# SAOUHSC_01198 (Malonyl CoA-acyl carrier protein transacylase), Staphylococcus aureus

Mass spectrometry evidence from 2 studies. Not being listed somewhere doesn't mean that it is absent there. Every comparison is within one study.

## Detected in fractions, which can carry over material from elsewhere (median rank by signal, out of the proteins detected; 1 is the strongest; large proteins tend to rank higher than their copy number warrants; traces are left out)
* cultured cells, culture medium  no. 230 of 800 (1 study)

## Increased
* Staphylococcus aureus USA300 JE2 strains grown in Mueller-Hinton broth; monensin-resistant mutant 2 vs susceptible parent strain: 1.5x (n=2)
* Staphylococcus aureus USA300 JE2 strains grown in Mueller-Hinton broth; monensin-resistant mutant 3 vs susceptible parent strain: 1.4x (n=2)
* Staphylococcus aureus USA300 JE2 strains grown in Mueller-Hinton broth; monensin-resistant mutant 4 vs susceptible parent strain: 1.6x (n=2)